Title: Luc7l2, RNA-binding protein Luc7-like, Rattus norvegicus

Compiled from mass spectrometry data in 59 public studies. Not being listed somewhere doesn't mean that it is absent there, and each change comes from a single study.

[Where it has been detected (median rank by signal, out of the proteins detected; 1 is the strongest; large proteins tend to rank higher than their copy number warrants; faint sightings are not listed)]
  R28 cells: no. 340 of 4200 (1 study)
  INS-1 cells: no. 530 of 5000 (1 study)
  RCS cells: no. 480 of 3400 (1 study)
  oligodendrocyte precursor cells: no. 540 of 3400 (1 study)
  astrocytes: no. 590 of 3700 (1 study)
  thymus: no. 660 of 3800 (1 study)
  cultured neuronal cells: no. 900 of 6300 (1 study)
  INS-1E cells: no. 950 of 6300 (2 studies, 730 to 1200)
  primitive heart tube: no. 1300 of 7100 (1 study)
  submandibular gland: no. 1100 of 4700 (1 study)
  cortical neurons: no. 1100 of 4700 (1 study)
  NR8383 cells: no. 1400 of 6000 (1 study)
  heart primordium: no. 1500 of 7200 (1 study)
  ependymal cells: no. 640 of 1100 (1 study)
  cardiomyocytes: no. 1300 of 4000 (3 studies, 980 to 1300)
  testis: no. 1500 of 5600 (1 study)
  lung: no. 1900 of 7600 (2 studies, 1700 to 2100)
  glomerulus: no. 1700 of 6200 (1 study)
  colon: no. 950 of 1800 (1 study)
  PC12 cells: no. 1400 of 3700 (2 studies, 1200 to 1500)
  cerebellum molecular layer: no. 1700 of 5100 (1 study)
  kidney tubules: no. 1800 of 5900 (1 study)
  brain: no. 1800 of 6100 (2 studies, 1800 to 1900)
  nucleus accumbens: no. 2000 of 5900 (2 studies, 1800 to 2100)
  neurointermediate lobe of pituitary: no. 2200 of 7400 (2 studies, 1800 to 2600)
  cerebellar white matter: no. 1900 of 4900 (1 study)
  left atrium: no. 2000 of 5600 (1 study)
  right ventricle: no. 2000 of 5300 (1 study)
  right atrium: no. 2100 of 5700 (1 study)
  heart left ventricle: no. 1600 of 3300 (4 studies, 1200 to 2500)
  prostate: no. 1700 of 3900 (1 study)
  bone marrow mesenchymal stromal cells: no. 2400 of 7300 (1 study)
  visual cortex: no. 1200 of 1900 (1 study)
  hippocampus: no. 2300 of 6400 (4 studies, 2100 to 4200)
  kidney: no. 2500 of 7300 (3 studies, 2300 to 3800)
  heart: no. 2000 of 4600 (5 studies, 1100 to 3000)
  liver: no. 1900 of 3900 (6 studies, 1000 to 3900)
  cardiac fibroblasts: no. 1600 of 2800 (1 study)
  left ventricle: no. 2300 of 5400 (1 study)
  atrial cardiomyocytes: no. 2400 of 4400 (1 study)
  frontal cortex: no. 2800 of 4800 (1 study)
  spinal cord: no. 3600 of 6900 (2 studies, 2600 to 4600)

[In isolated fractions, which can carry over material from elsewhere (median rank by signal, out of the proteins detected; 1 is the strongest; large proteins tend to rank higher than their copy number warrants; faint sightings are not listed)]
  INS-1E cells, nucleus: no. 280 of 9300 (1 study)
  forebrain, nucleus: no. 120 of 850 (1 study)
  INS-1E cells, membranes: no. 970 of 9300 (1 study)
  INS-1E cells, cytoplasm: no. 2000 of 6800 (1 study)

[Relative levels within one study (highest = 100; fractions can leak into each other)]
  testis 100, lung 83, kidney 55, skeletal muscle 37
  fractions of INS-1E cells: nucleus 100, membranes 16, whole 13, cytoplasm 6

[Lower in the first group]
  cryoapplication spinal cord injury site vs intact (15 h) [spinal cord of adult Sprague-Dawley rats]: 2.5-fold (n=2)

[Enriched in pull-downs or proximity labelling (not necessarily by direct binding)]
  UV crosslinked vs non-crosslinked, phenylephrine-treated cells [RNA-interactome-capture pull-downs from cultured neonatal rat cardiomyocytes]: quantified only in PE UV (n=2)
  wild-type 14-3-3 pull-down vs K49E mutant 14-3-3 pull-down, both with vehicle [GST-14-3-3 epsilon pull-downs from cortical neuron lysate of embryonic rats]: 10-fold (n=3)

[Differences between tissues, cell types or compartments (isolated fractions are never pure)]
  cardiac fibroblasts vs cardiomyocytes [Rattus norvegicus]: 1.5-fold lower (n=3)
  defect callus with scaffold vs contralateral bone, non-diabetic rats, 21 days [femoral bone tissue of rats]: 1.4-fold lower (n=4)
  defect callus with scaffold vs contralateral bone, diabetic rats, 21 days [femoral bone tissue of rats]: 1.5-fold lower (n=4)
  cytoplasm vs total lysate [Rattus norvegicus INS-1E cells]: 2.7-fold lower (n=3)
  nucleus vs total lysate [Rattus norvegicus INS-1E cells]: 7.1-fold higher (n=3)
  testis vs kidney [Rattus norvegicus]: 1.8-fold higher (n=4)